Title: Homo sapiens NEK4 – Serine/threonine-protein kinase Nek4 [P51957]

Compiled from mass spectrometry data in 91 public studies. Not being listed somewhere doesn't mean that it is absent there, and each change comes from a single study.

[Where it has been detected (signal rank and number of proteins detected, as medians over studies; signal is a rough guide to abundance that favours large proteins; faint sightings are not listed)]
• IMR-90 cells [no. 1600 of 7500 (1 study)]
• mesenchymal stem cells [no. 1600 of 6300 (1 study)]
• cortical organoids [no. 2000 of 6100 (1 study)]
• K029A cells [no. 2600 of 6600 (1 study)]
• MM.1S cells [no. 3300 of 7600 (2 studies, 2200 to 4500)]
• OCI-Ly1 cells [no. 3500 of 7900 (1 study)]
• renal proximal tubular epithelial cells (Homo sapiens with BK polyomavirus) [no. 3600 of 7500 (1 study)]
• NT2-D1 cells [no. 2900 of 5000 (1 study)]
• testis [no. 3200 of 5700 (1 study)]
• renal proximal tubular epithelial cells [no. 3700 of 7500 (1 study)]
• MDA-MB-231 cells [no. 3600 of 7300 (3 studies, 2800 to 5200)]
• HEK293T cells [no. 3900 of 8100 (4 studies, 1700 to 6400)]
• embryoid bodies [no. 4200 of 9500 (1 study)]
• D283 Med cells [no. 4300 of 9600 (1 study)]
• pancreatic islets [no. 3800 of 6900 (1 study)]
• induced pluripotent stem cells [no. 3800 of 7100 (3 studies, 2100 to 5000)]
• exocrine pancreas [no. 3700 of 6700 (1 study)]
• 22Rv1 cells [no. 3900 of 7300 (1 study)]
• urothelial cells [no. 4100 of 7500 (1 study)]
• urothelial cells (Homo sapiens with BK polyomavirus) [no. 4100 of 7500 (1 study)]
• HEK293 Flp-In cells [no. 4400 of 8400 (1 study)]
• THP-1 macrophages [no. 4200 of 7100 (1 study)]
• THP-1 macrophages (Homo sapiens with Vaccinia virus) [no. 4200 of 7200 (1 study)]
• A549 cells (Homo sapiens with Influenza A virus) [no. 4800 of 8600 (1 study)]
• GP2d cells [no. 4100 of 6200 (1 study)]
• NALM-6 cells [no. 4700 of 8100 (1 study)]
• Flp-In T-REx 293 cells [no. 4900 of 8300 (1 study)]
• 1BR3-hTERT cells [no. 4600 of 7400 (1 study)]
• embryonic stem cells [no. 5200 of 9300 (2 studies, 5000 to 5400)]
• HEK293 cells [no. 4800 of 7900 (8 studies, middle half 4300 to 5500)]
• KBM-7 cells [no. 4800 of 7500 (1 study)]
• HFFF-TERT fibroblasts (Homo sapiens with human cytomegalovirus) [no. 4800 of 7300 (1 study)]
• HCT116 cells [no. 5300 of 9000 (3 studies, 4400 to 6100)]
• HT-29 cells [no. 4600 of 6800 (1 study)]
• A549 cells [no. 4700 of 7100 (2 studies, 4500 to 5000)]
• RC-K8 cells [no. 5100 of 7800 (1 study)]
• MDA-MB-468 cells [no. 6000 of 11000 (1 study)]
• JJN-3 cells [no. 5300 of 8400 (1 study)]
• T-ALL cells [no. 5000 of 7500 (1 study)]
• foreskin fibroblasts [no. 5500 of 9000 (1 study)]
• fibroblasts (Homo sapiens with Murine respirovirus) [no. 5000 of 7300 (1 study)]
• RKO cells [no. 5000 of 7300 (3 studies, 3500 to 5100)]
• MCF7 cells [no. 5400 of 8600 (1 study)]
• MV4-11 cells [no. 5100 of 7400 (1 study)]
• LM2 cells [no. 5100 of 7400 (1 study)]
• MEL202 R625G-DEG cells [no. 5300 of 7900 (1 study)]
• Huh7 cells [no. 6300 of 11000 (1 study)]
• K562 cells [no. 5500 of 8100 (3 studies, 4800 to 5600)]
• MAST109 cells [no. 5700 of 8700 (1 study)]
• NCI-H929 cells [no. 5700 of 8500 (1 study)]
• induced neurons [no. 5600 of 8100 (2 studies, 4300 to 6900)]
• kidney tubular epithelial cells [no. 6000 of 9200 (1 study)]
• SH-SY5Y cells [no. 5900 of 8900 (2 studies, 5600 to 6100)]
• prefrontal cortex [no. 5800 of 8500 (1 study)]
• LS180 cells [no. 6500 of 11000 (1 study)]
• prostate cancer cells [no. 6300 of 9600 (1 study)]
• A375 cells [no. 6100 of 9000 (1 study)]
• SK-MEL-28 cells [no. 7400 of 11000 (1 study)]
• 1321N1 cells [no. 7400 of 11000 (1 study)]
• iPSC-derived cardiomyocytes [no. 7500 of 11000 (1 study)]

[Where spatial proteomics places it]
• cytosol, including cytoskeleton [HCC827 cells, MCF7 cells]

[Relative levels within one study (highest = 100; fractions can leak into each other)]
• MDA-MB-453 cells 100, MDA-MB-231 cells 82, MDA-MB-468 cells 72, HCC2157 cells 63, down to HCC1599 cells 51
• HEK293T cells 100, Jurkat cells 68, SK-N-AS cells 41, CAL-33 cells 37

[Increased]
• second-passage xenograft vs primary sample [FACS-purified hCD45+ hCD33+ leukemic blasts from acute myeloid leukemia]: quantified only in Xenograft P2 (n=5)
• MERS-CoV infection (24 h) vs mock [human Huh7 hepatoma cells]: 1.5x (n=3)
• day 8 vs day 0 of neuronal induction, 2D culture [human ReNcell neural stem cells differentiated into neurons]: 1.7x (n=2)

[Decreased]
• gefitinib (48 h) vs untreated, both with BCL6 siRNA [human A431 epidermoid carcinoma cells]: 1.3x (n=3)
• chronic heat stress 39 °C for 1 day vs 37 °C, Hsp90α knockout [human HEK293T cells]: 1.7x (n=3)
• chronic heat stress 39 °C for 4 days vs 37 °C, Hsp90α knockout [human HEK293T cells]: 2.7x (n=3)
• MG132 vs DMSO in cysteine-free medium [human HEK293T cells]: 1.8x (n=4)
• Inflachromene (5 days) vs untreated [proliferative early-passage human IMR90 lung fibroblasts]: 1.8x (n=3)
• day 4 vs day 0 of neuronal differentiation [H9 human embryonic stem cells differentiating into induced neurons by NGN2 induction]: 1.3x (n=2)
• day 8 vs day 0 of neuronal differentiation [H9 human embryonic stem cells differentiating into induced neurons by NGN2 induction]: 1.3x (n=2)
• iPSC 201B7 vs parental dermal fibroblasts [human induced pluripotent stem cells 201B7 vs human dermal fibroblasts HDF1388 in culture]: quantified only in Fibroblasts (n=3)
• day 17 of differentiation vs day 0 [human induced pluripotent stem cells differentiated into keratinocytes in culture]: 2.6x (n=5)
• day 7 of differentiation vs day 0 iPSCs [human Ff-I01 iPSCs differentiated into hepatocyte-like cells in 2D culture]: 3.3x (n=3)
• day 9 of differentiation vs day 0 iPSCs [human Ff-I01 iPSCs differentiated into hepatocyte-like cells in 2D culture]: 2.8x (n=3)
• day 11 of differentiation vs day 0 iPSCs [human Ff-I01 iPSCs differentiated into hepatocyte-like cells in 2D culture]: 1.9x (n=3)
• day 13 of differentiation vs day 0 iPSCs [human Ff-I01 iPSCs differentiated into hepatocyte-like cells in 2D culture]: 2.1x (n=3)
• day 21 of differentiation vs day 0 iPSCs [human Ff-I01 iPSCs differentiated into hepatocyte-like cells in 2D culture]: 3.4x (n=3)
• compound T (48 h) vs DMSO [human LNCaP cells]: 3.4x (n=3)
• RMC-7977 (24 h) vs DMSO [human PANC-1 pancreatic cancer cells]: 1.9x (n=3)
• RMC-7977 (168 h) vs DMSO [human PANC-1 pancreatic cancer cells]: 2x (n=3)
• compound T (48 h) vs DMSO [human PC3 cells]: 2.4x (n=3)
• 10 µM TBBPA vs DMSO (8 days) [in vitro differentiated human SGBS adipocytes]: 1.6x (n=4)
• differentiation for 10 days vs undifferentiated, wild type [human SH-SY5Y neuroblastoma cells]: 1.9x (n=3)
• acidic pH 6.4 vs pH 7.4, both in hypoxia [human SW1222 colorectal cancer cells]: 1.7x (n=3)

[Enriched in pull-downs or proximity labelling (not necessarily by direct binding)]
• EVI1 IP vs IgG IP, in 4x PLASS control cells [anti-EVI1 immunoprecipitates from nuclear lysates of human MUTZ3 cells vs IgG control immunoprecipitates from nuclear lysates of human MUTZ3 cells]: quantified only in EVI1 IP PLASS (n=3)
• EVI1 IP vs IgG IP, in 4x PLDLS cells [anti-EVI1 immunoprecipitates from nuclear lysates of human MUTZ3 cells vs IgG control immunoprecipitates from nuclear lysates of human MUTZ3 cells]: quantified only in EVI1 IP PLDLS (n=3)
• MCL1 pull-down vs control IgG, in control siRNA cells [immunoprecipitates from human U2OS cells]: quantified only in MCL1 IP, control siRNA (n=3)

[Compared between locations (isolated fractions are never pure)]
• nucleus vs cytosol, resting cells [Homo sapiens CD4+ T cells]: 1.8x lower (n=3)
• membrane/organelle fraction vs cytosol, resting cells [Homo sapiens CD4+ T cells]: 1.6x lower (n=3)

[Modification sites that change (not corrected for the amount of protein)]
• S340 phosphorylation (P51957): USP7 inhibitor (2 h) vs untreated [human retinal pigment epithelial cells]: 1.4x higher (n=3)
• S340 phosphorylation (P51957): DYRK1A(WT)-SFB overexpression vs parental [human RPE-1 retinal pigment epithelial cells]: 2.3x lower (n=4)
• S340 phosphorylation (P51957): kinase-dead DYRK1A(K188R)-SFB vs wild-type DYRK1A-SFB overexpression [human RPE-1 retinal pigment epithelial cells]: 2.4x higher (n=4)
• S377 phosphorylation (P51957): 10% serum (10 min) vs untreated [human DLD-1 cells]: 34x higher (n=4)
• S377 phosphorylation (P51957): 10% serum (10 min) vs untreated [human ML-1 cells]: 31x higher (n=4)
• S461 phosphorylation (P51957): MRTX1257 (24 h) vs DMSO [human NCI-H358 lung cancer cells]: 1.3x lower (n=4)
• S461 phosphorylation (P51957): cisplatin for 24 h vs untreated, V5-CT45 cells [human OVCAR5 ovarian cancer cells]: 1.8x lower (n=4)
• S563 phosphorylation (P51957): 30 min anti-IgM stimulation vs unstimulated, both with DMSO solvent [human BL-2 Burkitt lymphoma cells]: 1.6x lower (n=2)
• S563 phosphorylation (P51957): 10% serum (10 min) vs untreated [human cardiac myocytes (HCM) in culture]: 1.7x lower (n=4)
• S563 phosphorylation (P51957): 10% serum (10 min) vs untreated [human HaCaT cells]: 1.7x lower (n=4)
• S563 phosphorylation (P51957): Salmonella infection (30 min) vs uninfected [human HCT116 cells]: 1.7x lower (n=3)
• S563 phosphorylation (P51957): DYRK1A(WT)-SFB overexpression vs parental [human RPE-1 retinal pigment epithelial cells]: 1.6x lower (n=4)
• S563 phosphorylation (P51957): kinase-dead DYRK1A(K188R)-SFB vs wild-type DYRK1A-SFB overexpression [human RPE-1 retinal pigment epithelial cells]: 1.5x higher (n=4)
• S639 phosphorylation (P51957): 10% serum (10 min) vs untreated [human cardiac myocytes (HCM) in culture]: 3.5x lower (n=4)
• S639 phosphorylation (P51957): prostaglandin E2 vs untreated [human primary CD8+ T cells]: 2.2x higher (n=5)
• S639 phosphorylation (P51957): glucagon vs vehicle [human hepatocellular carcinoma cells, phosphopeptide-enriched]: 35x higher (n=4)
• S639 phosphorylation (P51957): 10% serum (10 min) vs untreated [human ML-1 cells]: 2.3x higher (n=4)
• S661 phosphorylation (P51957): glucagon vs vehicle [human hepatocellular carcinoma cells, phosphopeptide-enriched]: 4.8x higher (n=4)
• S661 phosphorylation (P51957): USP7 inhibitor (4 h) vs untreated [human retinal pigment epithelial cells]: 1.4x lower (n=2)
• S661 phosphorylation (P51957): DYRK1B-SFB overexpression (doxycycline, 36 h) vs DYRK1B control line [human RPE1 epithelial cells]: 2.6x higher (n=2)
• S661 phosphorylation (P51957): DYRK1A(WT)-SFB overexpression vs parental [human RPE-1 retinal pigment epithelial cells]: 1.7x lower (n=4)
• S661 phosphorylation (P51957): kinase-dead DYRK1A(K188R)-SFB vs wild-type DYRK1A-SFB overexpression [human RPE-1 retinal pigment epithelial cells]: 1.6x higher (n=4)
• S661 phosphorylation (P51957): SCF (8 min) vs untreated [human skin-derived mast cells cultured from skin]: quantified only in SCF 8 min (n=3)
• S661 phosphorylation (P51957): SCF (30 min) vs untreated [human skin-derived mast cells cultured from skin]: quantified only in SCF 30 min (n=3)
• S661 phosphorylation (P51957): SCF (8 min) vs untreated [human skin-derived mast cells cultured from foreskin tissue]: quantified only in SCF 8 min (n=3)
• S661 phosphorylation (P51957): SCF (30 min) vs untreated [human skin-derived mast cells cultured from foreskin tissue]: quantified only in SCF 30 min (n=3)